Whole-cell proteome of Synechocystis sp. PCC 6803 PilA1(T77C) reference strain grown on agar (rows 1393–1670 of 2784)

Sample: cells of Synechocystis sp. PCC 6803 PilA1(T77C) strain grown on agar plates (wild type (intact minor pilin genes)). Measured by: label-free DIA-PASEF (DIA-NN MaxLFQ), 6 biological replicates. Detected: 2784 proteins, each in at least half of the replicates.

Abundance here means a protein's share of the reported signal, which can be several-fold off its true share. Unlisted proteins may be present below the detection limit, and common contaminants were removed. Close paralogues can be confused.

{"rank": 1393, "id": "slr1125", "protein_name": "", "abundance (ppm)": 78}
{"rank": 1394, "id": "sll0396", "protein_name": "OmpR subfamily", "abundance (ppm)": 78}
{"rank": 1395, "id": "slr0312", "protein_name": "NarL subfamily", "abundance (ppm)": 78}
{"rank": 1396, "id": "fabH", "protein_name": "Beta-ketoacyl-[acyl-carrier-protein] synthase III", "abundance (ppm)": 78}
{"rank": 1397, "id": "csd", "protein_name": "Probable cysteine desulfurase", "abundance (ppm)": 78}
{"rank": 1398, "id": "chr1_157119", "protein_name": "", "abundance (ppm)": 77}
{"rank": 1399, "id": "sigC", "protein_name": "Probable RNA polymerase sigma-C factor", "abundance (ppm)": 77}
{"rank": 1400, "id": "sll1283", "protein_name": "", "abundance (ppm)": 77}
{"rank": 1401, "id": "sll1399", "protein_name": "Sll1399 protein", "abundance (ppm)": 77}
{"rank": 1402, "id": "slr1533", "protein_name": "Slr1533 protein", "abundance (ppm)": 77}
{"rank": 1403, "id": "slr0402", "protein_name": "dITP/XTP pyrophosphatase", "abundance (ppm)": 77}
{"rank": 1404, "id": "slr0984", "protein_name": "", "abundance (ppm)": 77}
{"rank": 1405, "id": "sll0142", "protein_name": "Cation or drug efflux system protein", "abundance (ppm)": 77}
{"rank": 1406, "id": "sll0414", "protein_name": "Sll0414 protein", "abundance (ppm)": 76}
{"rank": 1407, "id": "tmk", "protein_name": "Thymidylate kinase", "abundance (ppm)": 76}
{"rank": 1408, "id": "sll1542", "protein_name": "Sll1542 protein", "abundance (ppm)": 76}
{"rank": 1409, "id": "sll1934", "protein_name": "Sll1934 protein", "abundance (ppm)": 76}
{"rank": 1410, "id": "sll1687", "protein_name": "Sll1687 protein", "abundance (ppm)": 76}
{"rank": 1411, "id": "aroK", "protein_name": "Shikimate kinase", "abundance (ppm)": 76}
{"rank": 1412, "id": "smc", "protein_name": "Chromosome partition protein Smc", "abundance (ppm)": 76}
{"rank": 1413, "id": "sll0709", "protein_name": "", "abundance (ppm)": 76}
{"rank": 1414, "id": "slr1573", "protein_name": "Purine nucleoside phosphorylase slr1573", "abundance (ppm)": 76}
{"rank": 1415, "id": "slr0451", "protein_name": "", "abundance (ppm)": 75}
{"rank": 1416, "id": "sll1293", "protein_name": "Sll1293 protein", "abundance (ppm)": 75}
{"rank": 1417, "id": "slr1143", "protein_name": "Slr1143 protein", "abundance (ppm)": 75}
{"rank": 1418, "id": "sll1937", "protein_name": "", "abundance (ppm)": 75}
{"rank": 1419, "id": "sll0814", "protein_name": "Sll0814 protein", "abundance (ppm)": 75}
{"rank": 1420, "id": "sll1396", "protein_name": "Sll1396 protein", "abundance (ppm)": 75}
{"rank": 1421, "id": "mutS", "protein_name": "DNA mismatch repair protein MutS", "abundance (ppm)": 75}
{"rank": 1422, "id": "slr6050", "protein_name": "site-specific DNA-methyltransferase (adenine-specific)", "abundance (ppm)": 74}
{"rank": 1423, "id": "slr5087", "protein_name": "Slr5087 protein", "abundance (ppm)": 74}
{"rank": 1424, "id": "slr0862", "protein_name": "", "abundance (ppm)": 74}
{"rank": 1425, "id": "sll1284", "protein_name": "Serine esterase", "abundance (ppm)": 74}
{"rank": 1426, "id": "slr0729", "protein_name": "Thylakoid-associated protein slr0729", "abundance (ppm)": 74}
{"rank": 1427, "id": "ssl0787", "protein_name": "Ssl0787 protein", "abundance (ppm)": 74}
{"rank": 1428, "id": "slr0440", "protein_name": "Slr0440 protein", "abundance (ppm)": 74}
{"rank": 1429, "id": "queF", "protein_name": "NADPH-dependent 7-cyano-7-deazaguanine reductase", "abundance (ppm)": 74}
{"rank": 1430, "id": "chr1_116129", "protein_name": "", "abundance (ppm)": 74}
{"rank": 1431, "id": "purU", "protein_name": "Formyltetrahydrofolate deformylase", "abundance (ppm)": 74}
{"rank": 1432, "id": "sll1025", "protein_name": "Sll1025 protein", "abundance (ppm)": 74}
{"rank": 1433, "id": "sll0040", "protein_name": "Sll0040 protein", "abundance (ppm)": 74}
{"rank": 1434, "id": "slr1468", "protein_name": "Tymocyte protein cThy28kD", "abundance (ppm)": 74}
{"rank": 1435, "id": "uvrB", "protein_name": "UvrABC system protein B", "abundance (ppm)": 74}
{"rank": 1436, "id": "slr0625", "protein_name": "Slr0625 protein", "abundance (ppm)": 74}
{"rank": 1437, "id": "slr1033", "protein_name": "Slr1033 protein", "abundance (ppm)": 74}
{"rank": 1438, "id": "chr1_121808", "protein_name": "", "abundance (ppm)": 74}
{"rank": 1439, "id": "slr0643", "protein_name": "Slr0643 protein", "abundance (ppm)": 74}
{"rank": 1440, "id": "slr1901", "protein_name": "ABC transporter", "abundance (ppm)": 73}
{"rank": 1441, "id": "trmFO", "protein_name": "Methylenetetrahydrofolate--tRNA-(uracil-5-)-methyltransferase TrmFO", "abundance (ppm)": 73}
{"rank": 1442, "id": "slr0145", "protein_name": "Slr0145 protein", "abundance (ppm)": 73}
{"rank": 1443, "id": "pma1", "protein_name": "Cation-transporting ATPase pma1", "abundance (ppm)": 73}
{"rank": 1444, "id": "slr0666", "protein_name": "Slr0666 protein", "abundance (ppm)": 73}
{"rank": 1445, "id": "nadB", "protein_name": "L-aspartate oxidase", "abundance (ppm)": 73}
{"rank": 1446, "id": "ssr0693", "protein_name": "Ssr0693 protein", "abundance (ppm)": 73}
{"rank": 1447, "id": "sll1252", "protein_name": "Sll1252 protein", "abundance (ppm)": 73}
{"rank": 1448, "id": "slr6056", "protein_name": "Slr6056 protein", "abundance (ppm)": 72}
{"rank": 1449, "id": "slr1071", "protein_name": "Slr1071 protein", "abundance (ppm)": 72}
{"rank": 1450, "id": "slr0937", "protein_name": "Slr0937 protein", "abundance (ppm)": 72}
{"rank": 1451, "id": "slr1991", "protein_name": "", "abundance (ppm)": 72}
{"rank": 1452, "id": "chlD", "protein_name": "Magnesium-chelatase subunit ChlD", "abundance (ppm)": 72}
{"rank": 1453, "id": "slr1413", "protein_name": "Slr1413 protein", "abundance (ppm)": 72}
{"rank": 1454, "id": "sll0286", "protein_name": "Uncharacterized N-acetyltransferase ycf52-like", "abundance (ppm)": 72}
{"rank": 1455, "id": "coaBC", "protein_name": "Coenzyme A biosynthesis bifunctional protein CoaBC", "abundance (ppm)": 72}
{"rank": 1456, "id": "slr1448", "protein_name": "", "abundance (ppm)": 72}
{"rank": 1457, "id": "sll0216", "protein_name": "Sll0216 protein", "abundance (ppm)": 72}
{"rank": 1458, "id": "gmk", "protein_name": "Guanylate kinase", "abundance (ppm)": 72}
{"rank": 1459, "id": "ssr2047", "protein_name": "Ssr2047 protein", "abundance (ppm)": 72}
{"rank": 1460, "id": "slr0226", "protein_name": "Slr0226 protein", "abundance (ppm)": 72}
{"rank": 1461, "id": "sll0100", "protein_name": "Probable hydrolase sll0100", "abundance (ppm)": 72}
{"rank": 1462, "id": "sll1064", "protein_name": "Sll1064 protein", "abundance (ppm)": 71}
{"rank": 1463, "id": "sll1020", "protein_name": "Sll1020 protein", "abundance (ppm)": 71}
{"rank": 1464, "id": "slr1113", "protein_name": "ABC transporter", "abundance (ppm)": 71}
{"rank": 1465, "id": "queC", "protein_name": "7-cyano-7-deazaguanine synthase", "abundance (ppm)": 71}
{"rank": 1466, "id": "slr1395", "protein_name": "Slr1395 protein", "abundance (ppm)": 71}
{"rank": 1467, "id": "slr1877", "protein_name": "", "abundance (ppm)": 71}
{"rank": 1468, "id": "slr1084", "protein_name": "Slr1084 protein", "abundance (ppm)": 71}
{"rank": 1469, "id": "sll1434", "protein_name": "", "abundance (ppm)": 71}
{"rank": 1470, "id": "slr0569", "protein_name": "Slr0569 protein", "abundance (ppm)": 70}
{"rank": 1471, "id": "slr1812", "protein_name": "Slr1812 protein", "abundance (ppm)": 70}
{"rank": 1472, "id": "pyrC", "protein_name": "Dihydroorotase", "abundance (ppm)": 70}
{"rank": 1473, "id": "slr0993", "protein_name": "", "abundance (ppm)": 70}
{"rank": 1474, "id": "crtB", "protein_name": "15-cis-phytoene synthase", "abundance (ppm)": 70}
{"rank": 1475, "id": "sll0720", "protein_name": "Uncharacterized protein sll0720", "abundance (ppm)": 70}
{"rank": 1476, "id": "hisH", "protein_name": "Imidazole glycerol phosphate synthase subunit HisH", "abundance (ppm)": 69}
{"rank": 1477, "id": "slr1818", "protein_name": "Slr1818 protein", "abundance (ppm)": 69}
{"rank": 1478, "id": "slr1556", "protein_name": "", "abundance (ppm)": 69}
{"rank": 1479, "id": "slr2019", "protein_name": "ABC transporter", "abundance (ppm)": 69}
{"rank": 1480, "id": "slr1394", "protein_name": "Slr1394 protein", "abundance (ppm)": 69}
{"rank": 1481, "id": "slr0407", "protein_name": "Slr0407 protein", "abundance (ppm)": 69}
{"rank": 1482, "id": "slr0651", "protein_name": "Slr0651 protein", "abundance (ppm)": 69}
{"rank": 1483, "id": "slr0110", "protein_name": "Slr0110 protein", "abundance (ppm)": 69}
{"rank": 1484, "id": "chr1_92958", "protein_name": "", "abundance (ppm)": 69}
{"rank": 1485, "id": "recR", "protein_name": "Recombination protein RecR", "abundance (ppm)": 68}
{"rank": 1486, "id": "nrdA", "protein_name": "Ribonucleoside-diphosphate reductase subunit alpha", "abundance (ppm)": 68}
{"rank": 1487, "id": "slr1588", "protein_name": "Regulatory components of sensory transduction system", "abundance (ppm)": 68}
{"rank": 1488, "id": "slr1087", "protein_name": "Slr1087 protein", "abundance (ppm)": 68}
{"rank": 1489, "id": "pdxA", "protein_name": "4-hydroxythreonine-4-phosphate dehydrogenase", "abundance (ppm)": 68}
{"rank": 1490, "id": "sll0575", "protein_name": "", "abundance (ppm)": 67}
{"rank": 1491, "id": "ssr3304", "protein_name": "Ssr3304 protein", "abundance (ppm)": 67}
{"rank": 1492, "id": "slr1933", "protein_name": "", "abundance (ppm)": 67}
{"rank": 1493, "id": "sll1640", "protein_name": "Sll1640 protein", "abundance (ppm)": 67}
{"rank": 1494, "id": "sll1831", "protein_name": "", "abundance (ppm)": 67}
{"rank": 1495, "id": "preA", "protein_name": "Prenyl transferase", "abundance (ppm)": 67}
{"rank": 1496, "id": "sll1570", "protein_name": "Sll1570 protein", "abundance (ppm)": 67}
{"rank": 1497, "id": "slr1407", "protein_name": "Slr1407 protein", "abundance (ppm)": 67}
{"rank": 1498, "id": "sll0877", "protein_name": "Sll0877 protein", "abundance (ppm)": 67}
{"rank": 1499, "id": "slr0836", "protein_name": "", "abundance (ppm)": 67}
{"rank": 1500, "id": "slr1928", "protein_name": "Slr1928 protein", "abundance (ppm)": 67}
{"rank": 1501, "id": "slr0734", "protein_name": "Slr0734 protein", "abundance (ppm)": 67}
{"rank": 1502, "id": "sll1224", "protein_name": "", "abundance (ppm)": 66}
{"rank": 1503, "id": "dspA", "protein_name": "Drug sensory protein A", "abundance (ppm)": 66}
{"rank": 1504, "id": "slr1508", "protein_name": "Slr1508 protein", "abundance (ppm)": 66}
{"rank": 1505, "id": "slr0093", "protein_name": "DnAJ-like protein slr0093", "abundance (ppm)": 66}
{"rank": 1506, "id": "slr0361", "protein_name": "Uncharacterized RNA pseudouridine synthase slr0361", "abundance (ppm)": 66}
{"rank": 1507, "id": "hypB", "protein_name": "Hydrogenase maturation factor HypB", "abundance (ppm)": 66}
{"rank": 1508, "id": "sll0911", "protein_name": "Sll0911 protein", "abundance (ppm)": 66}
{"rank": 1509, "id": "ccsA", "protein_name": "Cytochrome c biogenesis protein CcsA", "abundance (ppm)": 66}
{"rank": 1510, "id": "slr0634", "protein_name": "Slr0634 protein", "abundance (ppm)": 66}
{"rank": 1511, "id": "sll1228", "protein_name": "Circadian input-output histidine kinase CikA", "abundance (ppm)": 66}
{"rank": 1512, "id": "slr6015", "protein_name": "Slr6015 protein", "abundance (ppm)": 66}
{"rank": 1513, "id": "slr1501", "protein_name": "Slr1501 protein", "abundance (ppm)": 66}
{"rank": 1514, "id": "ziaA", "protein_name": "Zinc-transporting ATPase", "abundance (ppm)": 66}
{"rank": 1515, "id": "slr1188", "protein_name": "", "abundance (ppm)": 66}
{"rank": 1516, "id": "slr0487", "protein_name": "Slr0487 protein", "abundance (ppm)": 65}
{"rank": 1517, "id": "sll1967", "protein_name": "Uncharacterized RNA methyltransferase sll1967", "abundance (ppm)": 65}
{"rank": 1518, "id": "sll1862", "protein_name": "Sll1862 protein", "abundance (ppm)": 65}
{"rank": 1519, "id": "prfB", "protein_name": "Peptide chain release factor 2", "abundance (ppm)": 65}
{"rank": 1520, "id": "sll5128", "protein_name": "Uncharacterized protein", "abundance (ppm)": 65}
{"rank": 1521, "id": "chr1_259153", "protein_name": "", "abundance (ppm)": 65}
{"rank": 1522, "id": "slr1571", "protein_name": "Slr1571 protein", "abundance (ppm)": 65}
{"rank": 1523, "id": "slr1039", "protein_name": "Slr1039 protein", "abundance (ppm)": 65}
{"rank": 1524, "id": "sll1672", "protein_name": "Circadian input-output histidine kinase CikA", "abundance (ppm)": 65}
{"rank": 1525, "id": "mnmA", "protein_name": "tRNA-specific 2-thiouridylase MnmA", "abundance (ppm)": 65}
{"rank": 1526, "id": "slr0377", "protein_name": "Slr0377 protein", "abundance (ppm)": 65}
{"rank": 1527, "id": "sll0498", "protein_name": "Sll0498 protein", "abundance (ppm)": 65}
{"rank": 1528, "id": "slr0380", "protein_name": "Slr0380 protein", "abundance (ppm)": 65}
{"rank": 1529, "id": "chr1_16981", "protein_name": "", "abundance (ppm)": 64}
{"rank": 1530, "id": "ssl0832", "protein_name": "Ssl0832 protein", "abundance (ppm)": 64}
{"rank": 1531, "id": "slr0317", "protein_name": "Slr0317 protein", "abundance (ppm)": 64}
{"rank": 1532, "id": "prfC", "protein_name": "Peptide chain release factor 3", "abundance (ppm)": 64}
{"rank": 1533, "id": "sll0556", "protein_name": "Sll0556 protein", "abundance (ppm)": 64}
{"rank": 1534, "id": "hisI", "protein_name": "Histidine biosynthesis bifunctional protein HisIE", "abundance (ppm)": 64}
{"rank": 1535, "id": "ssl0294", "protein_name": "UPF0426 protein ssl0294", "abundance (ppm)": 64}
{"rank": 1536, "id": "sll1138", "protein_name": "Sll1138 protein", "abundance (ppm)": 64}
{"rank": 1537, "id": "sll0477", "protein_name": "Putative biopolymer transport protein ExbB-like 1", "abundance (ppm)": 64}
{"rank": 1538, "id": "slr1271", "protein_name": "", "abundance (ppm)": 64}
{"rank": 1539, "id": "sll1623", "protein_name": "ABC transporter", "abundance (ppm)": 64}
{"rank": 1540, "id": "sll1254", "protein_name": "UPF0053 protein sll1254", "abundance (ppm)": 63}
{"rank": 1541, "id": "ssr1049", "protein_name": "", "abundance (ppm)": 63}
{"rank": 1542, "id": "sll0242", "protein_name": "Sll0242 protein", "abundance (ppm)": 63}
{"rank": 1543, "id": "slr1565", "protein_name": "Uncharacterized protein slr1565", "abundance (ppm)": 63}
{"rank": 1544, "id": "slr0445", "protein_name": "Slr0445 protein", "abundance (ppm)": 63}
{"rank": 1545, "id": "cofH", "protein_name": "5-amino-6-(D-ribitylamino)uracil--L-tyrosine 4-hydroxyphenyl transferase", "abundance (ppm)": 63}
{"rank": 1546, "id": "slr2059", "protein_name": "Ferredoxin", "abundance (ppm)": 63}
{"rank": 1547, "id": "slr0957", "protein_name": "Slr0957 protein", "abundance (ppm)": 63}
{"rank": 1548, "id": "sll1349", "protein_name": "", "abundance (ppm)": 63}
{"rank": 1549, "id": "sll0208", "protein_name": "Aldehyde decarbonylase", "abundance (ppm)": 63}
{"rank": 1550, "id": "rsmA", "protein_name": "Ribosomal RNA small subunit methyltransferase A", "abundance (ppm)": 62}
{"rank": 1551, "id": "sll1739", "protein_name": "Sll1739 protein", "abundance (ppm)": 62}
{"rank": 1552, "id": "slr0105", "protein_name": "Slr0105 protein", "abundance (ppm)": 62}
{"rank": 1553, "id": "slr1149", "protein_name": "ABC transporter", "abundance (ppm)": 62}
{"rank": 1554, "id": "slr1315", "protein_name": "Slr1315 protein", "abundance (ppm)": 62}
{"rank": 1555, "id": "slr1079", "protein_name": "Slr1079 protein", "abundance (ppm)": 62}
{"rank": 1556, "id": "sll0703", "protein_name": "Sll0703 protein", "abundance (ppm)": 62}
{"rank": 1557, "id": "sll1473", "protein_name": "Sll1473 protein", "abundance (ppm)": 62}
{"rank": 1558, "id": "sll1477", "protein_name": "Sll1477 protein", "abundance (ppm)": 62}
{"rank": 1559, "id": "sll1592", "protein_name": "NarL subfamily", "abundance (ppm)": 62}
{"rank": 1560, "id": "slr0770", "protein_name": "Slr0770 protein", "abundance (ppm)": 62}
{"rank": 1561, "id": "sll0577", "protein_name": "Sll0577 protein", "abundance (ppm)": 61}
{"rank": 1562, "id": "slr2128", "protein_name": "Slr2128 protein", "abundance (ppm)": 61}
{"rank": 1563, "id": "sll2003", "protein_name": "Sll2003 protein", "abundance (ppm)": 61}
{"rank": 1564, "id": "slr2082", "protein_name": "", "abundance (ppm)": 61}
{"rank": 1565, "id": "sll1768", "protein_name": "OppB in a binding protein-dependent transport system", "abundance (ppm)": 61}
{"rank": 1566, "id": "sll0095", "protein_name": "Uncharacterized protein sll0095", "abundance (ppm)": 61}
{"rank": 1567, "id": "sll1459", "protein_name": "Putative 5'-nucleotidase alr3139", "abundance (ppm)": 61}
{"rank": 1568, "id": "sll6053", "protein_name": "Sll6053 protein", "abundance (ppm)": 61}
{"rank": 1569, "id": "sll0815", "protein_name": "Sll0815 protein", "abundance (ppm)": 61}
{"rank": 1570, "id": "glpD", "protein_name": "Glycerol-3-phosphate dehydrogenase", "abundance (ppm)": 61}
{"rank": 1571, "id": "slr0885", "protein_name": "Slr0885 protein", "abundance (ppm)": 61}
{"rank": 1572, "id": "thrB", "protein_name": "Homoserine kinase", "abundance (ppm)": 61}
{"rank": 1573, "id": "slr7054", "protein_name": "Uncharacterized protein", "abundance (ppm)": 60}
{"rank": 1574, "id": "slr2046", "protein_name": "Fat protein", "abundance (ppm)": 60}
{"rank": 1575, "id": "sll1242", "protein_name": "Uncharacterized methyltransferase sll1242", "abundance (ppm)": 60}
{"rank": 1576, "id": "slr0489", "protein_name": "Slr0489 protein", "abundance (ppm)": 60}
{"rank": 1577, "id": "sll1229", "protein_name": "histidine kinase", "abundance (ppm)": 60}
{"rank": 1578, "id": "slr0245", "protein_name": "Uncharacterized protein slr0245", "abundance (ppm)": 60}
{"rank": 1579, "id": "ssl1533", "protein_name": "Ssl1533 protein", "abundance (ppm)": 60}
{"rank": 1580, "id": "ydiU", "protein_name": "Protein nucleotidyltransferase YdiU", "abundance (ppm)": 60}
{"rank": 1581, "id": "slr2074", "protein_name": "", "abundance (ppm)": 60}
{"rank": 1582, "id": "slr0328", "protein_name": "Putative low molecular weight protein-tyrosine-phosphatase slr0328", "abundance (ppm)": 60}
{"rank": 1583, "id": "slr0420", "protein_name": "Slr0420 protein", "abundance (ppm)": 60}
{"rank": 1584, "id": "slr0920", "protein_name": "Slr0920 protein", "abundance (ppm)": 60}
{"rank": 1585, "id": "slr0871", "protein_name": "Slr0871 protein", "abundance (ppm)": 60}
{"rank": 1586, "id": "slr1318", "protein_name": "", "abundance (ppm)": 59}
{"rank": 1587, "id": "ssl0788", "protein_name": "Ssl0788 protein", "abundance (ppm)": 59}
{"rank": 1588, "id": "slr1773", "protein_name": "Slr1773 protein", "abundance (ppm)": 59}
{"rank": 1589, "id": "dnaB", "protein_name": "Replicative DNA helicase DnaB", "abundance (ppm)": 59}
{"rank": 1590, "id": "panB", "protein_name": "3-methyl-2-oxobutanoate hydroxymethyltransferase", "abundance (ppm)": 59}
{"rank": 1591, "id": "sll1708", "protein_name": "NarL subfamily", "abundance (ppm)": 59}
{"rank": 1592, "id": "sll1151", "protein_name": "Sll1151 protein", "abundance (ppm)": 59}
{"rank": 1593, "id": "sll1315", "protein_name": "Sll1315 protein", "abundance (ppm)": 59}
{"rank": 1594, "id": "slr0111", "protein_name": "Slr0111 protein", "abundance (ppm)": 59}
{"rank": 1595, "id": "sll8007", "protein_name": "DUF5615 domain-containing protein", "abundance (ppm)": 59}
{"rank": 1596, "id": "slr1467", "protein_name": "Precorrin isomerase", "abundance (ppm)": 59}
{"rank": 1597, "id": "sll0985", "protein_name": "Sll0985 protein", "abundance (ppm)": 59}
{"rank": 1598, "id": "slr0467", "protein_name": "", "abundance (ppm)": 59}
{"rank": 1599, "id": "slr0851", "protein_name": "", "abundance (ppm)": 58}
{"rank": 1600, "id": "nth", "protein_name": "Endonuclease III", "abundance (ppm)": 58}
{"rank": 1601, "id": "sll1733", "protein_name": "", "abundance (ppm)": 58}
{"rank": 1602, "id": "sll1272", "protein_name": "Sll1272 protein", "abundance (ppm)": 58}
{"rank": 1603, "id": "ssr2406", "protein_name": "Ssr2406 protein", "abundance (ppm)": 58}
{"rank": 1604, "id": "slr1748", "protein_name": "Slr1748 protein", "abundance (ppm)": 58}
{"rank": 1605, "id": "nadK2", "protein_name": "NAD kinase 2", "abundance (ppm)": 58}
{"rank": 1606, "id": "slr0617", "protein_name": "Slr0617 protein", "abundance (ppm)": 58}
{"rank": 1607, "id": "psbL", "protein_name": "Photosystem II reaction center protein L", "abundance (ppm)": 58}
{"rank": 1608, "id": "slr1403", "protein_name": "Slr1403 protein", "abundance (ppm)": 58}
{"rank": 1609, "id": "sll1854", "protein_name": "", "abundance (ppm)": 58}
{"rank": 1610, "id": "sll0925", "protein_name": "Uncharacterized protein sll0925", "abundance (ppm)": 58}
{"rank": 1611, "id": "slr0384", "protein_name": "Slr0384 protein", "abundance (ppm)": 58}
{"rank": 1612, "id": "slr0333", "protein_name": "Slr0333 protein", "abundance (ppm)": 58}
{"rank": 1613, "id": "sll0294", "protein_name": "Sll0294 protein", "abundance (ppm)": 58}
{"rank": 1614, "id": "sll0513", "protein_name": "Sll0513 protein", "abundance (ppm)": 58}
{"rank": 1615, "id": "dfrA", "protein_name": "Putative dihydroflavonol 4-reductase", "abundance (ppm)": 58}
{"rank": 1616, "id": "sll0072", "protein_name": "Sll0072 protein", "abundance (ppm)": 57}
{"rank": 1617, "id": "slr0692", "protein_name": "", "abundance (ppm)": 57}
{"rank": 1618, "id": "sll1956", "protein_name": "Sll1956 protein", "abundance (ppm)": 57}
{"rank": 1619, "id": "slr0891", "protein_name": "", "abundance (ppm)": 57}
{"rank": 1620, "id": "slr0458", "protein_name": "Slr0458 protein", "abundance (ppm)": 57}
{"rank": 1621, "id": "slr0971", "protein_name": "Slr0971 protein", "abundance (ppm)": 57}
{"rank": 1622, "id": "kdpC", "protein_name": "Potassium-transporting ATPase KdpC subunit", "abundance (ppm)": 57}
{"rank": 1623, "id": "sll1129", "protein_name": "", "abundance (ppm)": 57}
{"rank": 1624, "id": "surE", "protein_name": "5'-nucleotidase SurE", "abundance (ppm)": 57}
{"rank": 1625, "id": "sll1541", "protein_name": "Apocarotenoid-15,15'-oxygenase", "abundance (ppm)": 57}
{"rank": 1626, "id": "ssr2857", "protein_name": "Ssr2857 protein", "abundance (ppm)": 57}
{"rank": 1627, "id": "sll0744", "protein_name": "Sll0744 protein", "abundance (ppm)": 57}
{"rank": 1628, "id": "sll0846", "protein_name": "Sll0846 protein", "abundance (ppm)": 57}
{"rank": 1629, "id": "pth", "protein_name": "Peptidyl-tRNA hydrolase", "abundance (ppm)": 57}
{"rank": 1630, "id": "rnz", "protein_name": "Ribonuclease Z", "abundance (ppm)": 57}
{"rank": 1631, "id": "ssr1473", "protein_name": "", "abundance (ppm)": 57}
{"rank": 1632, "id": "phrA", "protein_name": "Deoxyribodipyrimidine photo-lyase", "abundance (ppm)": 57}
{"rank": 1633, "id": "sll1265", "protein_name": "Sll1265 protein", "abundance (ppm)": 57}
{"rank": 1634, "id": "sll1764", "protein_name": "Sll1764 protein", "abundance (ppm)": 56}
{"rank": 1635, "id": "chr1_71434", "protein_name": "", "abundance (ppm)": 56}
{"rank": 1636, "id": "slr1809", "protein_name": "Slr1809 protein", "abundance (ppm)": 56}
{"rank": 1637, "id": "fni", "protein_name": "Isopentenyl-diphosphate delta-isomerase", "abundance (ppm)": 56}
{"rank": 1638, "id": "nadC", "protein_name": "Probable nicotinate-nucleotide pyrophosphorylase [carboxylating]", "abundance (ppm)": 56}
{"rank": 1639, "id": "sll1003", "protein_name": "histidine kinase", "abundance (ppm)": 56}
{"rank": 1640, "id": "sll1880", "protein_name": "UPF0047 protein sll1880", "abundance (ppm)": 56}
{"rank": 1641, "id": "slr1870", "protein_name": "Slr1870 protein", "abundance (ppm)": 56}
{"rank": 1642, "id": "sll1004", "protein_name": "Sll1004 protein", "abundance (ppm)": 56}
{"rank": 1643, "id": "ntcB", "protein_name": "Probable nitrogen assimilation transcriptional activator", "abundance (ppm)": 56}
{"rank": 1644, "id": "sll1848", "protein_name": "1-acyl-sn-glycerol-3-phosphate acyltransferase", "abundance (ppm)": 56}
{"rank": 1645, "id": "obg", "protein_name": "GTPase Obg", "abundance (ppm)": 56}
{"rank": 1646, "id": "slr1740", "protein_name": "Extracellular solute-binding protein", "abundance (ppm)": 56}
{"rank": 1647, "id": "sll0546", "protein_name": "Uncharacterized protein sll0546", "abundance (ppm)": 56}
{"rank": 1648, "id": "slr0309", "protein_name": "Uncharacterized methyltransferase slr0309", "abundance (ppm)": 56}
{"rank": 1649, "id": "narB", "protein_name": "Nitrate reductase", "abundance (ppm)": 56}
{"rank": 1650, "id": "sll1462", "protein_name": "", "abundance (ppm)": 55}
{"rank": 1651, "id": "slr0556", "protein_name": "Pyridoxal phosphate homeostasis protein", "abundance (ppm)": 55}
{"rank": 1652, "id": "slr0300", "protein_name": "Slr0300 protein", "abundance (ppm)": 55}
{"rank": 1653, "id": "sll1660", "protein_name": "Sll1660 protein", "abundance (ppm)": 55}
{"rank": 1654, "id": "slr1764", "protein_name": "Uncharacterized protein slr1764", "abundance (ppm)": 55}
{"rank": 1655, "id": "sll0244", "protein_name": "", "abundance (ppm)": 55}
{"rank": 1656, "id": "sll1969", "protein_name": "Sll1969 protein", "abundance (ppm)": 55}
{"rank": 1657, "id": "slr0915", "protein_name": "Endonuclease", "abundance (ppm)": 55}
{"rank": 1658, "id": "slr0518", "protein_name": "", "abundance (ppm)": 55}
{"rank": 1659, "id": "arsC", "protein_name": "Glutaredoxin arsenate reductase", "abundance (ppm)": 55}
{"rank": 1660, "id": "sll0886", "protein_name": "Sll0886 protein", "abundance (ppm)": 54}
{"rank": 1661, "id": "ssr1766", "protein_name": "Ssr1766 protein", "abundance (ppm)": 54}
{"rank": 1662, "id": "sll0833", "protein_name": "OppC in a binding protein-dependent transport system", "abundance (ppm)": 54}
{"rank": 1663, "id": "slr1072", "protein_name": "", "abundance (ppm)": 54}
{"rank": 1664, "id": "sll1752", "protein_name": "Sll1752 protein", "abundance (ppm)": 54}
{"rank": 1665, "id": "slr0949", "protein_name": "", "abundance (ppm)": 54}
{"rank": 1666, "id": "slr1114", "protein_name": "Slr1114 protein", "abundance (ppm)": 54}
{"rank": 1667, "id": "sll0192", "protein_name": "Sll0192 protein", "abundance (ppm)": 54}
{"rank": 1668, "id": "hslO", "protein_name": "33 kDa chaperonin", "abundance (ppm)": 54}
{"rank": 1669, "id": "slr0816", "protein_name": "Slr0816 protein", "abundance (ppm)": 54}
{"rank": 1670, "id": "sll0312", "protein_name": "OppB in a binding protein-dependent transport system", "abundance (ppm)": 53}